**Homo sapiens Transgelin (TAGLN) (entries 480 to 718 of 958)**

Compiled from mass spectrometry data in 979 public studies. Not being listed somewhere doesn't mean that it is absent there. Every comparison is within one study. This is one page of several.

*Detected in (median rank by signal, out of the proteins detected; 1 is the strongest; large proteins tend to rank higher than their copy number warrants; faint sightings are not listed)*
* HT-1080 cells: #2500 of 5000 (3 studies, 2200 to 3200)
* SUM159PT cells: #2700 of 6000 (4 studies, 640 to 4300)
* Capan-2 cells: #2400 of 4900 (1 study)
* urothelial tumor cells: #2100 of 3700 (1 study)
* anterior lens capsule: #2600 of 5500 (1 study)
* cerebral organoids: #2800 of 6100 (7 studies, 620 to 4600)
* Mast97 cells: #3300 of 8700 (1 study)
* SW620 cells: #3100 of 7300 (2 studies, 3000 to 3100)
* Calu-3 cells (Homo sapiens with Severe acute respiratory syndrome coronavirus 2): #3100 of 7500 (2 studies, 1600 to 4600)
* pluripotent stem cell-derived neurons: #2300 of 4100 (1 study)
* cortical organoids: #2600 of 4900 (2 studies, 2100 to 3000)
* brainstem organoids: #2000 of 3000 (1 study)
* brain microvascular endothelial cells: #2900 of 5900 (2 studies, 1700 to 4000)
* naive pluripotent stem cells: #2500 of 4300 (1 study)
* SK-HEP-1 cells: #2300 of 3600 (1 study)
* CuFi-5 cells: #2300 of 3700 (1 study)
* DLD-1 cells: #3800 of 9300 (2 studies, 2800 to 4700)
* IMR-32 cells: #2200 of 3200 (1 study)
* EGI-1 cells: #3000 of 5800 (1 study)
* A549 cells (Homo sapiens with Influenza A virus): #3300 of 6800 (2 studies, 2800 to 3900)
* iPSC-derived neural cells: #3700 of 8300 (1 study)
* MCF7 cells: #3300 of 6400 (8 studies, middle half 2200 to 3800)
* stem cell-derived islets: #2800 of 4700 (1 study)
* microglia: #3600 of 7200 (1 study)
* GAMG cells: #3500 of 7000 (2 studies, 2400 to 4600)
* pancreatic cancer cells: #3200 of 5900 (2 studies, 2100 to 4300)
* intestinal epithelial cell monolayers: #3100 of 5500 (1 study)
* Ewing sarcoma xenograft tumors (Homo sapiens with Mus musculus): #3200 of 5600 (1 study)
* temporal cortex: #3100 of 5300 (1 study)
* dermal microvascular endothelial cells: #3600 of 6700 (2 studies, 3100 to 4100)
* A431 cells: #3900 of 7900 (3 studies, 1600 to 5500)
* MDA-MB-468 cells: #4700 of 11000 (1 study)
* endothelial cells: #3000 of 4300 (1 study)
* LS180 cells: #4700 of 11000 (1 study)
* OV81.2 cells: #3800 of 7200 (1 study)
* HaCaT cells (Homo sapiens with Human alphaherpesvirus 1): #3500 of 5800 (1 study)
* HCT116 cells: #3600 of 6300 (11 studies, middle half 3400 to 4100)
* CD4+CCR6+ T cells: #3300 of 5000 (1 study)
* N/TERT-1 keratinocytes: #3900 of 6900 (1 study)
* A549 cells (Homo sapiens with Human adenovirus C serotype 5): #3500 of 5600 (1 study)
* LM2 cells: #4100 of 7400 (1 study)
* MIA PaCa-2 cells: #4000 of 6800 (5 studies, 1400 to 5000)
* cultured cancer cells: #4400 of 8300 (1 study)
* brain endothelial cells: #4500 of 8500 (1 study)
* NCI-H2030 cells: #4300 of 7900 (1 study)
* Huh7 cells (Homo sapiens with Severe acute respiratory syndrome coronavirus 2): #3800 of 5900 (2 studies, 2400 to 5100)
* vertebra bone marrow: #3800 of 5400 (1 study)
* peripheral blood mononuclear cells: #4200 of 6600 (1 study)
* pelvis bone marrow: #3800 of 5500 (1 study)
* ovarian clear cell carcinoma cells: #4000 of 6100 (1 study)
* midbrain organoids: #4100 of 6300 (1 study)
* enteroids: #4200 of 6300 (1 study)
* MAST109 cells: #5000 of 8700 (1 study)
* MD55A3 cells: #4800 of 7700 (1 study)
* OECM-1 cells: #4500 of 6700 (1 study)
* kidney endothelial cells: #5300 of 8500 (1 study)
* QBI-293 cells: #4800 of 7000 (1 study)
* KCNR cells: #5400 of 8700 (1 study)
* 293T cells: #5200 of 7600 (1 study)
* HAP1 cells: #5200 of 7600 (1 study)
* 293T cells (Homo sapiens with Severe acute respiratory syndrome coronavirus 2): #5300 of 7600 (1 study)
* LS1034 cells: #5400 of 7900 (1 study)
* SW1463 cells: #6000 of 8600 (1 study)

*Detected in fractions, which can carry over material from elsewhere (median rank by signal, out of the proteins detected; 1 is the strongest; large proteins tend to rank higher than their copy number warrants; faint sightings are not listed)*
* stomach, ultrafiltrate below 10 kDa: #1 of 1700 (1 study)
* endothelial cell-pericyte junctions, cell-cell junctions: #4 of 630 (1 study)
* appendix, lysosome-enriched fraction: #9 of 2100 (1 study)
* aorta, whole extract: #10 of 1200 (1 study)
* fibroblasts, cytosol (Homo sapiens with Murine respirovirus): #26 of 5900 (1 study)
* IMR-90 cells, soluble fraction: #32 of 7100 (1 study)
* fibroblasts, cytosol: #30 of 6100 (1 study)
* stomach, ultrafiltrate fraction (<10 kDa): #8 of 410 (1 study)
* amniotic epithelial cells, culture medium: #14 of 890 (1 study)
* HIPEC cells, extracellular vesicles: #30 of 2200 (1 study)
* fibroblasts, mitochondria-enriched membranes: #37 of 3100 (1 study)
* stem cells from human exfoliated deciduous teeth, culture medium: #31 of 2100 (1 study)
* umbilical cord mesenchymal stem cells, extracellular vesicles: #8 of 120 (1 study)
* lung, soluble fraction: #35 of 2300 (1 study)
* amniotic mesenchymal stem cells, culture medium: #24 of 970 (1 study)
* induced pluripotent stem cells, culture medium: #31 of 1600 (1 study)
* engineered vascular tissue, soluble extract: #73 of 8100 (1 study)
* HUVEC, culture medium: #46 of 3100 (1 study)
* foreskin fibroblasts, cytoplasm: #70 of 5900 (1 study)
* HIPEC cells, extracellular vesicles (Homo sapiens with Human betaherpesvirus 5): #48 of 2300 (1 study)
* HPDE cells, culture medium: #45 of 2000 (1 study)
* atherosclerotic plaque, culture medium: #23 of 470 (1 study)
* cancer-associated myofibroblasts, culture medium: #34 of 1000 (1 study)
* cancer-associated fibroblasts, culture medium: #69 of 4100 (1 study)
* myotubes, culture medium: #56 of 2500 (1 study)
* BJ fibroblasts, protein aggregates: #45 of 1500 (1 study)
* mesenchymal progenitors, culture medium: #16 of 190 (1 study)
* bone marrow mesenchymal stromal cells, culture medium: #44 of 1100 (2 studies, 35 to 52)
* glioblastoma cells, culture medium: #68 of 2400 (1 study)
* fibroblasts, organelles (Homo sapiens with Murine respirovirus): #120 of 6700 (1 study)
* adipose-derived mesenchymal stromal cells, culture medium: #87 of 3700 (2 studies, 29 to 140)
* bone marrow mesenchymal stem cells, culture medium: #40 of 760 (2 studies, 39 to 41)
* placental mesenchymal stromal cells, extracellular vesicles: #49 of 880 (1 study)
* aorta, anion exchange early peak: #59 of 1200 (1 study)
* aorta, anion exchange late peak: #60 of 1200 (1 study)
* 3D bone model, culture medium: #84 of 2300 (1 study)
* iPSC-derived astrocytes, extracellular vesicles: #110 of 3600 (1 study)
* fibroblasts, organelles: #150 of 6700 (1 study)
* iPSC-derived motor neurons, synaptosomes: #110 of 3300 (1 study)
* kidney machine perfusate, depleted of abundant proteins: #47 of 600 (1 study)
* dermal fibroblasts, culture medium: #74 of 1500 (2 studies, 70 to 79)
* pancreatic stellate cells, culture medium: #89 of 2100 (1 study)
* N/TERT keratinocytes, culture medium: #53 of 740 (1 study)
* dental pulp stem cells, culture medium: #94 of 2300 (1 study)
* blood vessel organoids, secretome: #46 of 510 (1 study)
* carotid atherosclerotic plaque, extracellular vesicles: #65 of 980 (2 studies, 63 to 67)
* mesenchymal stem cells, culture medium: #64 of 950 (1 study)
* iPSC-derived astrocytes, extracellular vesicles (Homo sapiens with JC polyomavirus): #130 of 3600 (1 study)
* IMR-90 cells, insoluble fraction: #190 of 7300 (1 study)
* mesenchymal stromal cells, extracellular vesicles: #110 of 2200 (1 study)
* aorta, heparin cation exchange peak: #100 of 1900 (1 study)
* Man-13 embryonic stem cells, culture medium: #120 of 2300 (1 study)
* vascular smooth muscle cells, extracellular matrix: #58 of 480 (1 study)
* placenta, extracellular matrix: #95 of 1100 (1 study)
* endometrial stromal cells, culture medium: #56 of 340 (2 studies, 6 to 110)
* fibroblasts, nucleus (Homo sapiens with Murine respirovirus): #260 of 6600 (1 study)
* HUVEC, extracellular matrix deposit: #130 of 1700 (1 study)
* engineered vascular tissue, ECM-enriched extract (guanidine): #290 of 7800 (1 study)
* WI-26 fibroblasts, culture medium: #150 of 2000 (1 study)
* fibroblasts, nucleus: #270 of 6600 (1 study)
* dermal fibroblasts, microfibrils: #57 of 270 (1 study)
* CD4+ T cells, cell surface: #72 of 420 (1 study)
* HCA2 fibroblasts, cytosol: #64 of 300 (1 study)
* skin, cellular extract: #150 of 1500 (1 study)
* trophectoderm stem cells, extracellular vesicles: #180 of 2300 (1 study)
* ovary, extracellular matrix-enriched fraction: #58 of 220 (1 study)
* fibroblasts, culture medium: #100 of 620 (1 study)
* Caco-2 cells, culture medium: #190 of 2200 (1 study)
* keratinocytes, culture medium: #150 of 1400 (2 studies, 75 to 230)
* omentum, extracellular matrix: #110 of 730 (1 study)
* cerebral cortex, microvessels: #320 of 6100 (1 study)
* adipose-derived stem cells, culture medium: #110 of 700 (1 study)
* lung, extracellular matrix: #75 of 320 (1 study)
* aortic valve, extracellular vesicles: #140 of 900 (1 study)
* ASC52telo cells, extracellular vesicles: #280 of 3700 (1 study)
* adipocytes, culture medium: #180 of 1600 (1 study)
* skin fibroblasts, extracellular vesicles: #110 of 520 (1 study)
* vascular smooth muscle cells, extracellular vesicles: #260 of 2300 (2 studies, 180 to 340)
* iPSC-derived astrocytes, culture medium: #320 of 3100 (1 study)
* MRC-5 cells, extracellular vesicles: #170 of 830 (1 study)
* aortic valve, core matrisome extract: #170 of 740 (1 study)
* SW1573 cells, culture medium: #200 of 970 (1 study)
* retina, lysis buffer extract: #430 of 4400 (1 study)
* gastric mucus, mucus: #220 of 970 (1 study)
* cardiac progenitor cells, extracellular vesicles: #230 of 1100 (2 studies, 210 to 260)
* iPSC-derived cardiac fibroblast matrix, decellularized extracellular matrix: #540 of 5700 (1 study)
* dermis, salt-extractable matrix: #180 of 640 (1 study)
* frontal cortex, aggregate-depleted supernatant: #310 of 1500 (1 study)
* angular gyrus, sarkosyl-insoluble fraction: #690 of 7500 (1 study)
* cerebrospinal fluid, bead-enriched fraction: #310 of 1500 (1 study)
* frontal cortex, high-speed pellet: #270 of 1100 (1 study)
* white matter, extracellular vesicles: #490 of 3500 (1 study)
* retina, RIPA buffer extract: #570 of 4600 (1 study)
* MRC-5 cells, membranes: #390 of 1800 (2 studies, 19 to 760)
* lung, insoluble fraction: #340 of 1400 (1 study)
* AsPC-1 cells, culture medium: #340 of 1300 (1 study)
* Brodmann area 39 cortex, sarkosyl-insoluble fraction: #320 of 1200 (1 study)
* induced pluripotent stem cells, mitochondria-enriched membranes: #540 of 3300 (1 study)
* virions (Human betaherpesvirus 5 with Homo sapiens): #460 of 2300 (2 studies, 450 to 460)
* spinal cord, synaptoneurosomes: #740 of 5500 (1 study)
* nasal epithelial cells, mucus: #630 of 4000 (1 study)
* iPSC-derived cardiomyocytes, culture medium: #420 of 1500 (1 study)
* brain microvessels, microvessels: #430 of 1600 (1 study)
* RPE1 cells, chromatin: #740 of 4600 (1 study)
* hippocampus, RIPA buffer extract: #700 of 4200 (1 study)
* U2OS cells, microtubule-enriched residue: #580 of 2800 (1 study)
* glomerulus, cellular fraction: #590 of 2300 (1 study)
* bronchial epithelial cells, mucus: #810 of 4000 (1 study)
* fibroblasts, mitochondria: #650 of 2300 (1 study)
* hippocampus, lysis buffer extract: #950 of 4300 (1 study)
* lung cancer cell lines, culture medium: #1000 of 4100 (1 study)
* pancreatic cancer cell lines, culture medium: #1100 of 4100 (1 study)
* metastatic melanoma tissue, extracellular vesicles: #1300 of 6000 (1 study)
* angular gyrus, Sarkosyl-soluble fraction: #1100 of 4000 (1 study)
* Huh7 cells, cytoplasm: #1500 of 5700 (1 study)

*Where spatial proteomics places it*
* cytoplasm: MRC-5 cells, fibroblasts, liver
* cytosol: U2OS cells, HFFF2 cells, SGBS adipocytes, SGBS preadipocytes, A549 cells

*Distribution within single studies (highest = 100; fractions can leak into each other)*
* liver cancer cell lines 100, soft tissue cancer cell lines 60, thyroid cancer cells 56, endometrium cancer cell lines 41, down to prostate cancer cell lines 9
* BT-549 cells 100, HCC1954 cells 60, HCC1937 cells 49, HCC1569 cells 46, down to LCC2 cells 15
* CAL-51 cells 100, HCC1143 cells 65, BT-20 cells 35, HCC38 cells 16, down to T47D cells 11
* BT-549 cells 100, MDA-MB-468 cells 43, MDA-MB-231 cells 40, HCC1937 cells 37, down to HCC2157 cells 22
* neural progenitor cells 100, induced pluripotent stem cells 53, cortical neurons 13
* hepatic stellate cells 100, liver sinusoidal endothelial cells 3, Kupffer cells 1
* foreskin fibroblasts 100, embryoid bodies 54, induced pluripotent stem cells 35
* induced pluripotent stem cells 100, RKO cells 32, HT-29 cells 12
* foreskin fibroblasts 100, embryoid bodies 97, embryonic stem cells 42
* foreskin fibroblasts 100, embryoid bodies 57, embryonic stem cells 50
* RPMI-7951 cells 100, SH-4 cells 3, G-361 cells 1, SK-MEL-3 cells 1, down to SK-MEL-1 cells 1
* SU.86.86 cells 100
* foreskin fibroblasts 100, embryonic stem cells 35, 2102Ep cells 21
* fibroblastic foci 100, mature scar 67, lung alveoli 15
* HFE cells 100
* fractions of trophectoderm stem cells: whole 100, extracellular vesicles 51, nanovesicles 1
* skull 100, vertebra 60, pelvis 34
* white adipose tissue 100, stromal vascular fraction 71, adipocytes 23
* RPE1 cells 100, U2OS cells 31, HCT116 cells 4, HEK293T cells 3
* NCI-H1975 cells 100, LPS141 cells 53, SK-MEL-147 cells 12, MCF7 cells 10, down to SK-MEL-2 cells 1
* cancer-associated fibroblasts culture medium 100, colorectal cancer cell lines culture medium 16, lung cancer cell lines culture medium 13, pancreatic cancer cell lines culture medium 12
* SW1990 cells 100, MIA PaCa-2 cells 15, HPAC cells 1, Panc 10.05 cells 1, down to AsPC-1 cells 1
* SNU-182 cells 100, HLF cells 24, HepG2 cells 19, Huh7 cells 12, down to HLE cells 1
* astrocytes 100, GIN31 cells 83, GIN28 cells 9, GIN8 cells 4
* GIN31 cells membranes 100, astrocytes membranes 87, GIN28 cells membranes 13, GIN8 cells membranes 9
* pancreatic stellate cells 100, PANC-1 and stellate cell co-culture 25
* KURAMOCHI cells 100, SK-OV-3 cells 16, OVSAHO cells 6, A2780 cells 3, down to NIH:OVCAR-3 cells 1
* gastric tumor stroma 100, gastric tumor tissue immune cells 3, gastric tumor tissue 1
* fractions of neural stem cells: cytosol 100, whole 99, nucleus 35
* BT-549 cells 100, MCF10A cells 5, MDA-MB-231 cells 1
* fractions of aorta: whole extract 100, anion exchange early peak 11, anion exchange late peak 7
* fractions of aorta: whole extract 100, anion exchange late peak 6, heparin cation exchange peak 5

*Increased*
* human A549 lung carcinoma cells; cisplatin vs dimethylformamide vehicle: 1.6× (n=5)
* human A673 Ewing sarcoma cells with doxycycline-inducible EWSR1-FLI1 shRNA; doxycycline-induced EWSR1-FLI1 knockdown vs untreated: 9.5× (n=3)
* primary human alveolar type 2 epithelial cells cultured in decellularized human lung slices (newly synthesized proteins); TGF-β1 (2 ng/ml, days 7-13) vs untreated, both at day 13: 12× (n=4)
* extracellular vesicles isolated from human amniotic fluid; term vs second trimester gestation: 3× (n=6)
* differentiated polarized monolayers of human ARPE-19 cells; LPS (24 h) vs untreated: 1.5× (n=3)
* human ASC/TERT1 adipose-derived mesenchymal stem cells carrying an empty vector; osteogenic induction for 14 days vs growth medium (day 0), mock control cells: 31× (n=3)
* human ASC/TERT1 adipose-derived mesenchymal stem cells carrying a control shRNA vector; osteogenic induction for 14 days vs growth medium (day 0), control shRNA cells: 16× (n=3)
* primary normal human bronchial epithelial cells (NHBE) grown in culture; SARS-CoV-2 infection vs mock, both vehicle-treated: 2.1× (n=6)
* human BT-549 breast cancer cells vs human MCF-10A breast epithelial cells; BT-549 triple-negative breast cancer cells vs non-tumorigenic MCF-10A cells: 20× (n=9)
* human Calu-3 lung adenocarcinoma cells; ancestral SARS-CoV-2 (7 days) vs UV-inactivated ancestral virus: 1.4× (n=3)
* human Calu-3 lung adenocarcinoma cells; ancestral SARS-CoV-2 (7 days) vs not infected: 1.4× (n=3)
* human Calu-3 lung adenocarcinoma cells; alpha variant SARS-CoV-2 (7 days) vs not infected: 1.5× (n=3)
* colorectal carcinoma tissue vs colorectal adenoma tissue; colorectal cancer vs adenoma: 1.6× (n=30)
* conditioned basal media from primary human coronary artery smooth muscle cells; wild-type anastellin (30 µM, 24 h) vs untreated: 2.2× (n=3)
* conditioned basal media from primary human coronary artery smooth muscle cells; L37AY40A mutant anastellin (30 µM, 24 h) vs untreated: 2.1× (n=3)
* human CRL-1620 brain cancer cells; Plasmax vs DMEM culture medium: 2.3× (n=3)
* human CRL-1620 brain cancer cells; Plasmax vs EMEM culture medium: 2.1× (n=3)
* cultured human cells (FamC set); Torin vs DMSO: 1.3× (n=4)
* secreted proteins in serum-free culture supernatant of primary human dermal fibroblasts; P2 + P5 peptides vs untreated: 2.1× (n=3)
* embryoid bodies differentiated from human hi12 iPSCs vs human hi12 induced pluripotent stem cells; embryoid bodies vs iPSCs: 1.5× (n=3)
* embryoid bodies differentiated from human H9 embryonic stem cells vs human H9 embryonic stem cells; embryoid body differentiation vs undifferentiated stem cells: 2.2× (n=3)
* pan-cytokeratin-positive keratinocytes laser-microdissected from FFPE skin biopsies of people; toxic epidermal necrolysis vs healthy skin: 4.6× (n=5)
* esophageal biopsies from humans; Barrett's esophagus vs normal esophagus: 34× (n=5)
* human EW-22 Ewing sarcoma cells with doxycycline-inducible EWSR1-FLI1 shRNA; doxycycline-induced EWSR1-FLI1 knockdown vs untreated: 2.9× (n=3)
* human EW-3 Ewing sarcoma cells with doxycycline-inducible EWSR1-ERG shRNA; doxycycline-induced EWSR1-ERG knockdown vs untreated: 8× (n=3)
* laser-microdissected epithelial cells from human fallopian tube lesions and high-grade serous carcinoma; invasive carcinoma vs FOXJ1-negative epithelium: 5.1× (n=6)
* conditioned medium of patient-derived human glioblastoma cell lines MGG4, MGG6 and MGG8; differentiated glioma cells vs glioma stem-like cells: 20× (n=3)